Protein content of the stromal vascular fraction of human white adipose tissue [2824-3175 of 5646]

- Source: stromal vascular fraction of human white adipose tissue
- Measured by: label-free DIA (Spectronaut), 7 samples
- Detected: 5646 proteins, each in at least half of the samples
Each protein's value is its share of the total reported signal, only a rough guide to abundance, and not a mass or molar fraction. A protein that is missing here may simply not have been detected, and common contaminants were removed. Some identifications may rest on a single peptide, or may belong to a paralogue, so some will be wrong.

MT-ATP8 (ATP synthase F(0) complex subunit 8): 31 ppm, found in 5 of 7; COQ5 (2-methoxy-6-polyprenyl-1,4-benzoquinol methylase, mitochondrial): 31 ppm; CSNK2B (Casein kinase II subunit beta): 31 ppm; AEBP1 (Adipocyte enhancer-binding protein 1): 31 ppm, found in 6 of 7; LAIR1 (Leukocyte-associated immunoglobulin-like receptor 1): 31 ppm; CD226 (CD226 antigen): 31 ppm; COMMD3 (COMM domain-containing protein 3): 31 ppm; LPL (Lipoprotein lipase): 31 ppm, found in 6 of 7; COMMD10 (COMM domain-containing protein 10): 31 ppm; TRAPPC5 (Trafficking protein particle complex subunit 5): 31 ppm, found in 5 of 7; SLC4A7 (Isoform of Q9Y6M7, Anion exchange protein): 31 ppm, found in 6 of 7; EHHADH (Peroxisomal bifunctional enzyme): 31 ppm; JTB (Protein JTB): 31 ppm; KALRN (Kalirin): 31 ppm, found in 6 of 7; SLC25A6 (ADP/ATP translocase 3): 31 ppm; INPP5K (Inositol polyphosphate 5-phosphatase K): 31 ppm; EPHB2 (Ephrin type-B receptor 2): 31 ppm, found in 5 of 7; TMBIM6 (Bax inhibitor 1): 31 ppm.
NDUFAF4 (NADH dehydrogenase [ubiquinone] 1 alpha subcomplex assembly factor 4): 31 ppm; GNG12 (Guanine nucleotide-binding protein G(I)/G(S)/G(O) subunit gamma-12): 31 ppm; COPS6 (COP9 signalosome complex subunit 6): 31 ppm; LPXN (Leupaxin): 31 ppm; DSP (Desmoplakin): 31 ppm; STRIP1 (Striatin-interacting protein 1): 31 ppm, found in 6 of 7; GRB2 (Growth factor receptor-bound protein 2): 31 ppm; TTLL12 (Tubulin--tyrosine ligase-like protein 12): 31 ppm; LPGAT1 (Acyl-CoA:lysophosphatidylglycerol acyltransferase 1): 31 ppm, found in 6 of 7; HMGN1 (Non-histone chromosomal protein HMG-14): 31 ppm; FNDC3A (Fibronectin type-III domain-containing protein 3A): 31 ppm, found in 5 of 7; PSMD14 (26S proteasome non-ATPase regulatory subunit 14): 31 ppm; PKLR (Pyruvate kinase PKLR): 31 ppm; YY1 (Transcriptional repressor protein YY1): 31 ppm; SCRIB (Protein scribble homolog): 31 ppm, found in 6 of 7; PHF5A (PHD finger-like domain-containing protein 5A): 31 ppm, found in 6 of 7; MTAP (S-methyl-5'-thioadenosine phosphorylase): 31 ppm; CD46 (Membrane cofactor protein): 31 ppm.
COPS8 (COP9 signalosome complex subunit 8): 30 ppm; FAM3C (Protein FAM3C): 30 ppm; RETREG3 (Reticulophagy regulator 3): 30 ppm, found in 6 of 7; WDR26 (Isoform of Q9H7D7, WD repeat-containing protein 26): 30 ppm, found in 6 of 7; SHANK3 (SH3 and multiple ankyrin repeat domains protein 3): 30 ppm, found in 6 of 7; TIMM29 (Mitochondrial import inner membrane translocase subunit Tim29): 30 ppm; PTPRA (Receptor-type tyrosine-protein phosphatase alpha): 30 ppm; COL18A1 (Collagen alpha-1(XVIII) chain): 30 ppm; DDX42 (ATP-dependent RNA helicase DDX42): 30 ppm, found in 6 of 7; TSPAN8 (Tetraspanin-8): 30 ppm; MRI1 (Methylthioribose-1-phosphate isomerase): 30 ppm; SASH3 (SAM and SH3 domain-containing protein 3): 30 ppm, found in 6 of 7; VNN2 (Pantetheine hydrolase VNN2): 30 ppm, found in 6 of 7; PTPRCAP (Protein tyrosine phosphatase receptor type C-associated protein): 30 ppm, found in 5 of 7; PIGS (GPI-anchor transamidase component PIGS): 30 ppm; IFIT1 (Antiviral innate immune response effector IFIT1): 30 ppm; ERG28 (Ergosterol biosynthetic protein 28 homolog): 30 ppm; AGO1 (Protein argonaute-1): 30 ppm, found in 6 of 7.
MMAA (Methylmalonic aciduria type A protein, mitochondrial): 30 ppm; SMC3 (Structural maintenance of chromosomes protein 3): 30 ppm; COL16A1 (Collagen alpha-1(XVI) chain): 30 ppm, found in 4 of 7; WASH3P/WASH2P (Putative WAS protein family homolog 3): 30 ppm; SRRM1 (Serine/arginine repetitive matrix protein 1): 30 ppm, found in 6 of 7; FBXL8 (F-box/LRR-repeat protein 8): 30 ppm, found in 6 of 7; FBP2 (Fructose-1,6-bisphosphatase isozyme 2): 30 ppm, found in 6 of 7; ILKAP (Integrin-linked kinase-associated serine/threonine phosphatase 2C): 30 ppm; NPR2 (Atrial natriuretic peptide receptor 2): 30 ppm, found in 6 of 7; PPP6R1 (Serine/threonine-protein phosphatase 6 regulatory subunit 1): 30 ppm; OAT (Ornithine aminotransferase, mitochondrial): 30 ppm; TBC1D2B (TBC1 domain family member 2B): 30 ppm; NT5C2 (Cytosolic purine 5'-nucleotidase): 30 ppm; MTREX (Exosome RNA helicase MTR4): 30 ppm; PPP5C (Serine/threonine-protein phosphatase 5): 30 ppm; CHI3L1 (Chitinase-3-like protein 1): 30 ppm, found in 4 of 7; SCPEP1 (Retinoid-inducible serine carboxypeptidase): 30 ppm; RASA4B/RASA4 (Ras GTPase-activating protein 4B): 30 ppm.
ADARB1 (Double-stranded RNA-specific editase 1): 30 ppm; CLEC14A (C-type lectin domain family 14 member A): 30 ppm; FGA (Fibrinogen alpha chain): 30 ppm; RAD23B (UV excision repair protein RAD23 homolog B): 30 ppm; TUBA4A (Tubulin alpha-4A chain): 30 ppm; DPY19L1 (Isoform of Q2PZI1, Probable C-mannosyltransferase DPY19L1): 30 ppm; SNX17 (Sorting nexin-17): 30 ppm; IDE (Insulin-degrading enzyme): 30 ppm; MPDZ (Multiple PDZ domain protein): 30 ppm, found in 4 of 7; ATP6V1C1 (V-type proton ATPase subunit C 1): 30 ppm; ENSG00000262660 (ENSG00000262660 readthrough, cDNA FLJ60124, highly similar to Mitochondrial dicarboxylate carrier): 30 ppm; MST1/MST1L (Hepatocyte growth factor-like protein): 30 ppm; DNAJA2 (DnaJ homolog subfamily A member 2): 30 ppm; CRABP2 (Cellular retinoic acid-binding protein 2): 30 ppm, found in 6 of 7; CARS2 (Probable cysteine--tRNA ligase, mitochondrial): 30 ppm; CSNK1G3 (Casein kinase I isoform gamma-3): 30 ppm, found in 6 of 7; CHCHD2 (Coiled-coil-helix-coiled-coil-helix domain-containing protein 2): 30 ppm, found in 5 of 7; RNASET2 (Ribonuclease T2): 30 ppm, found in 6 of 7.
VBP1 (Prefoldin subunit 3): 30 ppm; TES (Testin): 30 ppm; DAG1 (Dystroglycan 1): 30 ppm; GIT1 (ARF GTPase-activating protein GIT1): 30 ppm; LAMTOR2 (Ragulator complex protein LAMTOR2): 30 ppm, found in 6 of 7; MYC (Myc proto-oncogene protein): 30 ppm, found in 4 of 7; C1QA (Complement C1q subcomponent subunit A): 30 ppm, found in 5 of 7; SRSF5 (Serine/arginine-rich splicing factor 5): 30 ppm; CDS2 (Phosphatidate cytidylyltransferase 2): 30 ppm; LUC7L3 (Luc7-like protein 3): 30 ppm, found in 6 of 7; FYB1 (FYN-binding protein 1): 30 ppm; PYGM (Glycogen phosphorylase, muscle form): 30 ppm, found in 5 of 7; YIPF4 (Protein YIPF4): 30 ppm, found in 6 of 7; PLA2G2A (Phospholipase A2, membrane associated): 29 ppm, found in 6 of 7; MARS1 (Methionine--tRNA ligase, cytoplasmic): 29 ppm; PDS5A (Sister chromatid cohesion protein PDS5 homolog A): 29 ppm; BCL2 (Apoptosis regulator Bcl-2): 29 ppm, found in 6 of 7; USP39 (Ubiquitin carboxyl-terminal hydrolase 39): 29 ppm.
RAB37 (Ras-related protein Rab-37): 29 ppm, found in 4 of 7; STK38 (Serine/threonine-protein kinase 38): 29 ppm; GZMH (Granzyme H): 29 ppm; AP3B2 (AP-3 complex subunit beta-2): 29 ppm, found in 6 of 7; SYNJ2 (Synaptojanin-2): 29 ppm, found in 5 of 7; ACSM5 (Acyl-coenzyme A synthetase ACSM5, mitochondrial): 29 ppm, found in 6 of 7; NAE1 (NEDD8-activating enzyme E1 regulatory subunit): 29 ppm, found in 6 of 7; AAAS (Aladin): 29 ppm, found in 6 of 7; GORASP1 (Golgi reassembly-stacking protein 1): 29 ppm, found in 6 of 7; TAX1BP3 (Tax1-binding protein 3): 29 ppm; GNL1 (Guanine nucleotide-binding protein-like 1): 29 ppm; MAP3K2 (Mitogen-activated protein kinase kinase kinase 2): 29 ppm, found in 6 of 7; AIF1L (Allograft inflammatory factor 1-like): 29 ppm; ATP6V1H (V-type proton ATPase subunit H): 29 ppm; FAM114A1 (Protein NOXP20): 29 ppm; HCK (Tyrosine-protein kinase HCK): 29 ppm; PTER (N-acetyltaurine hydrolase): 29 ppm; SLC39A7 (Zinc transporter SLC39A7): 29 ppm.
YARS2 (Tyrosine--tRNA ligase, mitochondrial): 29 ppm; CSNK2A2 (Casein kinase II subunit alpha'): 29 ppm; BPNT2 (Golgi-resident adenosine 3',5'-bisphosphate 3'-phosphatase): 29 ppm; PPCS (Phosphopantothenate--cysteine ligase): 29 ppm; NUMB (Protein numb homolog): 29 ppm; MXRA7 (Matrix-remodeling-associated protein 7): 29 ppm; MSRB3 (Methionine-R-sulfoxide reductase B3): 29 ppm, found in 6 of 7; QSOX1 (Sulfhydryl oxidase 1): 29 ppm; ARSA (Arylsulfatase A): 29 ppm; GMDS (GDP-mannose 4,6 dehydratase): 29 ppm; STAM2 (Signal transducing adapter molecule 2): 29 ppm, found in 6 of 7; GMPPA (Mannose-1-phosphate guanylyltransferase regulatory subunit alpha): 29 ppm; EXD2 (Exonuclease 3'-5' domain-containing protein 2): 29 ppm, found in 4 of 7; STS (Steryl-sulfatase): 29 ppm, found in 6 of 7; ADGRG3 (Adhesion G protein-coupled receptor G3): 29 ppm, found in 6 of 7; PPIL1 (Peptidyl-prolyl cis-trans isomerase-like 1): 29 ppm; ACAP2 (Arf-GAP with coiled-coil, ANK repeat and PH domain-containing protein 2): 29 ppm; GLA (Alpha-galactosidase A): 29 ppm, found in 6 of 7.
FYCO1 (FYVE and coiled-coil domain-containing protein 1): 29 ppm; DNAJC19 (Mitochondrial import inner membrane translocase subunit TIM14): 29 ppm, found in 6 of 7; MFAP5 (Microfibrillar-associated protein 5): 29 ppm; ARMT1 (Damage-control phosphatase ARMT1): 29 ppm; SLC19A3 (Thiamine transporter 2): 29 ppm; NAA15 (N-alpha-acetyltransferase 15, NatA auxiliary subunit): 29 ppm; PRRC1 (Protein PRRC1): 29 ppm, found in 6 of 7; RNF13 (E3 ubiquitin-protein ligase RNF13): 29 ppm, found in 5 of 7; ATP13A1 (Endoplasmic reticulum transmembrane helix translocase): 29 ppm; RGS10 (Regulator of G-protein signaling 10): 29 ppm, found in 6 of 7; DHTKD1 (2-oxoadipate dehydrogenase complex component E1): 29 ppm, found in 6 of 7; HECTD4 (Isoform of Q9Y4D8, HECT domain-containing protein): 29 ppm, found in 6 of 7; UAP1L1 (UDP-N-acetylhexosamine pyrophosphorylase-like protein 1): 29 ppm; GTF2I (General transcription factor II-I): 29 ppm; B4GALT1 (Beta-1,4-galactosyltransferase 1): 29 ppm, found in 6 of 7; TGFBR1 (TGF-beta receptor type-1): 29 ppm, found in 6 of 7; HVCN1 (Voltage-gated hydrogen channel 1): 29 ppm, found in 6 of 7; WDR82 (WD repeat-containing protein 82): 29 ppm.
MX1 (Interferon-induced GTP-binding protein Mx1): 29 ppm, found in 6 of 7; WIPI2 (WD repeat domain phosphoinositide-interacting protein 2): 29 ppm, found in 6 of 7; TRADD (Tumor necrosis factor receptor type 1-associated DEATH domain protein): 29 ppm, found in 6 of 7; CCDC93 (Coiled-coil domain-containing protein 93): 29 ppm; ALDH18A1 (Delta-1-pyrroline-5-carboxylate synthase): 29 ppm; OSBPL8 (Oxysterol-binding protein-related protein 8): 29 ppm; PTPRM (Receptor-type tyrosine-protein phosphatase mu): 29 ppm, found in 5 of 7; ADA (Adenosine deaminase): 29 ppm; C11orf54 (Ester hydrolase C11orf54): 29 ppm; MPEG1 (Macrophage-expressed gene 1 protein): 29 ppm; UBXN6 (UBX domain-containing protein 6): 29 ppm; VPS4B (Vacuolar protein sorting-associated protein 4B): 29 ppm; PLA2G4A (Cytosolic phospholipase A2): 29 ppm; LTN1 (E3 ubiquitin-protein ligase listerin): 29 ppm, found in 6 of 7; PREX1 (Phosphatidylinositol 3,4,5-trisphosphate-dependent Rac exchanger 1 protein): 29 ppm; XPO4 (Exportin-4): 29 ppm; EXOC6B (Exocyst complex component 6B): 29 ppm; ABCB10 (ATP-binding cassette sub-family B member 10, mitochondrial): 29 ppm.
APOL2 (Isoform of Q9BQE5, Apolipoprotein L2): 29 ppm; TUBAL3 (Tubulin alpha chain-like 3): 29 ppm, found in 5 of 7; CSTF1 (Cleavage stimulation factor subunit 1): 29 ppm; ALG12 (Dol-P-Man:Man(7)GlcNAc(2)-PP-Dol alpha-1,6-mannosyltransferase): 29 ppm; RSL1D1 (Ribosomal L1 domain-containing protein 1): 29 ppm, found in 6 of 7; EIF4EBP1 (Eukaryotic translation initiation factor 4E-binding protein 1): 29 ppm; SGTA (Small glutamine-rich tetratricopeptide repeat-containing protein alpha): 29 ppm; PREP (Prolyl endopeptidase): 29 ppm; MAP1A (Isoform of P78559, Microtubule-associated protein 1A): 29 ppm; FDXR (NADPH:adrenodoxin oxidoreductase, mitochondrial): 29 ppm; CIAO1 (Probable cytosolic iron-sulfur protein assembly protein CIAO1): 29 ppm; GOLGA3 (Golgin subfamily A member 3): 29 ppm; PTPN9 (Tyrosine-protein phosphatase non-receptor type 9): 29 ppm; DCTD (Deoxycytidylate deaminase): 29 ppm, found in 5 of 7; EMC2 (ER membrane protein complex subunit 2): 29 ppm; TRIP6 (Thyroid receptor-interacting protein 6): 28 ppm; COG2 (Conserved oligomeric Golgi complex subunit 2): 28 ppm, found in 6 of 7; NADSYN1 (Glutamine-dependent NAD(+) synthetase): 28 ppm.
UBASH3B (Ubiquitin-associated and SH3 domain-containing protein B): 28 ppm; ZW10 (Centromere/kinetochore protein zw10 homolog): 28 ppm; MGP (Matrix Gla protein): 28 ppm, found in 6 of 7; HEPACAM (Hepatic and glial cell adhesion molecule): 28 ppm; DDX19A (ATP-dependent RNA helicase DDX19A): 28 ppm; NOP10 (H/ACA ribonucleoprotein complex subunit 3): 28 ppm, found in 6 of 7; NLRC3 (NLR family CARD domain-containing protein 3): 28 ppm, found in 4 of 7; ACOT7 (Cytosolic acyl coenzyme A thioester hydrolase): 28 ppm, found in 6 of 7; EIF5B (Eukaryotic translation initiation factor 5B): 28 ppm; FUS (RNA-binding protein FUS): 28 ppm; NOTCH2 (Neurogenic locus notch homolog protein 2): 28 ppm; ACSS1 (Acetyl-coenzyme A synthetase 2-like, mitochondrial): 28 ppm; MRPS27 (Small ribosomal subunit protein mS27): 28 ppm; EIF3M (Eukaryotic translation initiation factor 3 subunit M): 28 ppm; ERBIN (Erbin): 28 ppm; PROCR (Endothelial protein C receptor): 28 ppm, found in 6 of 7; DDR2 (Discoidin domain-containing receptor 2): 28 ppm; NUP133 (Nuclear pore complex protein Nup133): 28 ppm.
DEFA4 (Defensin alpha 4): 28 ppm, found in 4 of 7; SIGLEC5 (Sialic acid-binding Ig-like lectin 5): 28 ppm, found in 6 of 7; OTULINL (Inactive ubiquitin thioesterase OTULINL): 28 ppm; FDX1 (Adrenodoxin, mitochondrial): 28 ppm, found in 5 of 7; MOB3A (MOB kinase activator 3A): 28 ppm, found in 5 of 7; IARS1 (Isoleucine--tRNA ligase, cytoplasmic): 28 ppm; PHLDB1 (Pleckstrin homology-like domain family B member 1): 28 ppm; SF3A1 (Splicing factor 3A subunit 1): 28 ppm; TMEM245 (Transmembrane protein 245): 28 ppm; ANKFY1 (Rabankyrin-5): 28 ppm; ARHGAP4 (Rho GTPase-activating protein 4): 28 ppm; GLYR1 (Cytokine-like nuclear factor N-PAC): 28 ppm, found in 6 of 7; LAS1L (Ribosomal biogenesis protein LAS1L): 28 ppm; UCHL3 (Ubiquitin carboxyl-terminal hydrolase isozyme L3): 28 ppm; IPO9 (Importin-9): 28 ppm; DCUN1D1 (DCN1-like protein 1): 28 ppm; WRNIP1 (ATPase WRNIP1): 28 ppm, found in 6 of 7; DPAGT1 (UDP-N-acetylglucosamine--dolichyl-phosphate N-acetylglucosaminephosphotransferase): 28 ppm.
DHRS7B (Dehydrogenase/reductase SDR family member 7B): 28 ppm; CHMP1A (Charged multivesicular body protein 1a): 28 ppm; CUL1 (Cullin-1): 28 ppm; ATP6V1G1 (V-type proton ATPase subunit G 1): 28 ppm, found in 6 of 7; CUL5 (Cullin-5): 28 ppm; ANGPTL8 (Angiopoietin-like protein 8): 28 ppm, found in 4 of 7; POLDIP2 (Polymerase delta-interacting protein 2): 28 ppm; VTI1B (Vesicle transport through interaction with t-SNAREs homolog 1B): 28 ppm; IRGQ (Immunity-related GTPase family Q protein): 28 ppm, found in 6 of 7; PACSIN3 (Protein kinase C and casein kinase substrate in neurons protein 3): 28 ppm; HSPA1L (Heat shock 70 kDa protein 1-like): 28 ppm, found in 5 of 7; ABLIM3 (Actin-binding LIM protein 3): 28 ppm, found in 6 of 7; VEZF1 (Vascular endothelial zinc finger 1): 28 ppm; HAGH (Hydroxyacylglutathione hydrolase, mitochondrial): 28 ppm; OLFML3 (Olfactomedin-like protein 3): 28 ppm, found in 6 of 7; TLE3 (Transducin-like enhancer protein 3): 28 ppm, found in 6 of 7; SMAD4 (Mothers against decapentaplegic homolog 4): 28 ppm, found in 6 of 7; AP3M1 (AP-3 complex subunit mu-1): 28 ppm, found in 4 of 7.
ODR4 (Protein odr-4 homolog): 28 ppm, found in 6 of 7; ABI3 (ABI gene family member 3): 28 ppm, found in 5 of 7; LRP1B (Low-density lipoprotein receptor-related protein 1B): 28 ppm, found in 4 of 7; THOC2 (THO complex subunit 2): 28 ppm; RARS2 (Probable arginine--tRNA ligase, mitochondrial): 28 ppm, found in 6 of 7; CASP7 (Caspase-7): 28 ppm; RHOB (Rho-related GTP-binding protein RhoB): 28 ppm, found in 6 of 7; ITGA2 (Integrin alpha-2): 28 ppm, found in 6 of 7; PTGES2 (Prostaglandin E synthase 2): 28 ppm; C1QC (Complement C1q subcomponent subunit C): 28 ppm; GABPA (GA-binding protein alpha chain): 28 ppm, found in 6 of 7; KBTBD11 (Kelch repeat and BTB domain-containing protein 11): 28 ppm, found in 6 of 7; SART3 (Spliceosome associated factor 3, U4/U6 recycling protein): 28 ppm; PPP1R14A (Protein phosphatase 1 regulatory subunit 14A): 27 ppm, found in 6 of 7; H3C1 (Histone H3.1): 27 ppm; RDH13 (Retinol dehydrogenase 13): 27 ppm; FKBP4 (Peptidyl-prolyl cis-trans isomerase FKBP4): 27 ppm; CRLF3 (Cytokine receptor-like factor 3): 27 ppm.
BAG2 (BAG family molecular chaperone regulator 2): 27 ppm; PTGFRN (Prostaglandin F2 receptor negative regulator): 27 ppm; CLPB (Mitochondrial disaggregase): 27 ppm; SRP72 (Signal recognition particle subunit SRP72): 27 ppm; ALDOC (Fructose-bisphosphate aldolase C): 27 ppm; DOCK6 (Dedicator of cytokinesis protein 6): 27 ppm; TIMM8A (Mitochondrial import inner membrane translocase subunit Tim8 A): 27 ppm, found in 6 of 7; CAMK2G (Calcium/calmodulin-dependent protein kinase type II subunit gamma): 27 ppm; STK39 (STE20/SPS1-related proline-alanine-rich protein kinase): 27 ppm, found in 6 of 7; PPP1R12A (Protein phosphatase 1 regulatory subunit 12A): 27 ppm; PPP1R9B (Neurabin-2): 27 ppm, found in 6 of 7; TGFBRAP1 (Transforming growth factor-beta receptor-associated protein 1): 27 ppm; APOL3 (Apolipoprotein L3): 27 ppm; GCDH (Glutaryl-CoA dehydrogenase, mitochondrial): 27 ppm; SEC23IP (SEC23-interacting protein): 27 ppm; NDUFAF3 (NADH dehydrogenase [ubiquinone] 1 alpha subcomplex assembly factor 3): 27 ppm; PNPLA6 (Patatin-like phospholipase domain-containing protein 6): 27 ppm; KEL (Kell blood group glycoprotein): 27 ppm, found in 6 of 7.
ELAC2 (Zinc phosphodiesterase ELAC protein 2): 27 ppm, found in 5 of 7; CTBP2 (C-terminal-binding protein 2): 27 ppm, found in 6 of 7; XPNPEP1 (Xaa-Pro aminopeptidase 1): 27 ppm; SDCBP (Syntenin-1): 27 ppm; PPP6C (Serine/threonine-protein phosphatase 6 catalytic subunit): 27 ppm; SERPINB2 (Plasminogen activator inhibitor 2): 27 ppm, found in 6 of 7; MAN1A1 (Mannosyl-oligosaccharide 1,2-alpha-mannosidase IA): 27 ppm; FOXRED1 (FAD-dependent oxidoreductase domain-containing protein 1): 27 ppm, found in 6 of 7; NDUFA3 (NADH dehydrogenase [ubiquinone] 1 alpha subcomplex subunit 3): 27 ppm; ARHGAP25 (Rho GTPase-activating protein 25): 27 ppm, found in 6 of 7; NCAPH (Condensin complex subunit 2): 27 ppm, found in 5 of 7; CFD (Complement factor D): 27 ppm, found in 6 of 7; SCAMP3 (Secretory carrier-associated membrane protein 3): 27 ppm; DICER1 (Endoribonuclease Dicer): 27 ppm, found in 6 of 7; EMC3 (ER membrane protein complex subunit 3): 27 ppm; POLD1 (DNA polymerase delta catalytic subunit): 27 ppm, found in 6 of 7; DLGAP4 (Disks large-associated protein 4): 27 ppm; TBCB (Tubulin-folding cofactor B): 27 ppm.
CALB2 (Calretinin): 27 ppm; SUSD2 (Sushi domain-containing protein 2): 27 ppm; MRPL41 (Large ribosomal subunit protein mL41): 27 ppm, found in 6 of 7; BLMH (Bleomycin hydrolase): 27 ppm; TOR4A (Torsin-4A): 27 ppm; DHX16 (Pre-mRNA-splicing factor ATP-dependent RNA helicase DHX16): 27 ppm, found in 6 of 7; VWA5A (von Willebrand factor A domain-containing protein 5A): 27 ppm; UFM1 (Ubiquitin-fold modifier 1): 27 ppm; KPNA3 (Importin subunit alpha-4): 27 ppm; NAT10 (RNA cytidine acetyltransferase): 27 ppm; UQCC1 (Ubiquinol-cytochrome c reductase complex assembly factor 1): 27 ppm, found in 6 of 7; TMEM35B (Transmembrane protein 35B): 27 ppm, found in 5 of 7; PXDN (Peroxidasin homolog): 27 ppm, found in 5 of 7; INPP5D (Phosphatidylinositol 3,4,5-trisphosphate 5-phosphatase 1): 27 ppm; GBP2 (Guanylate-binding protein 2): 27 ppm; MAP2K1 (Dual specificity mitogen-activated protein kinase kinase 1): 27 ppm; TMX2 (Thioredoxin-related transmembrane protein 2): 27 ppm; NXF1 (Nuclear RNA export factor 1): 26 ppm, found in 5 of 7.
ISYNA1 (Inositol-3-phosphate synthase 1): 26 ppm; TOM1 (Target of Myb1 membrane trafficking protein): 26 ppm; TGFBI (Transforming growth factor-beta-induced protein ig-h3): 26 ppm; CLPP (ATP-dependent Clp protease proteolytic subunit, mitochondrial): 26 ppm, found in 6 of 7; TTC38 (Tetratricopeptide repeat protein 38): 26 ppm; PKN2 (Serine/threonine-protein kinase N2): 26 ppm; BOD1L1 (Biorientation of chromosomes in cell division protein 1-like 1): 26 ppm, found in 6 of 7; RUFY3 (Protein RUFY3): 26 ppm, found in 5 of 7; PRXL2B (Prostamide/prostaglandin F synthase): 26 ppm; SSH3 (Protein phosphatase Slingshot homolog 3): 26 ppm; GMFB (Glia maturation factor beta): 26 ppm; TRMT10C (tRNA methyltransferase 10 homolog C): 26 ppm; PDE12 (2',5'-phosphodiesterase 12): 26 ppm; CLP1 (Polyribonucleotide 5'-hydroxyl-kinase Clp1): 26 ppm, found in 6 of 7; SMARCA2 (SWI/SNF-related matrix-associated actin-dependent regulator of chromatin subfamily A member 2): 26 ppm; LUZP1 (Leucine zipper protein 1): 26 ppm, found in 6 of 7; NUP50 (Nuclear pore complex protein Nup50): 26 ppm; PLCD1 (1-phosphatidylinositol 4,5-bisphosphate phosphodiesterase delta-1): 26 ppm.
SARS2 (Serine--tRNA ligase, mitochondrial): 26 ppm; DAP3 (Small ribosomal subunit protein mS29): 26 ppm; NAGLU (Alpha-N-acetylglucosaminidase): 26 ppm; CNOT10 (CCR4-NOT transcription complex subunit 10): 26 ppm, found in 6 of 7; PPP2R5E (Serine/threonine-protein phosphatase 2A 56 kDa regulatory subunit epsilon isoform): 26 ppm, found in 6 of 7; SRP14 (Signal recognition particle 14 kDa protein): 26 ppm; SNRPB2 (U2 small nuclear ribonucleoprotein B''): 26 ppm; AIP (AH receptor-interacting protein): 26 ppm; NOVA1 (RNA-binding protein Nova-1): 26 ppm, found in 6 of 7; CBX1 (Chromobox protein homolog 1): 26 ppm, found in 6 of 7.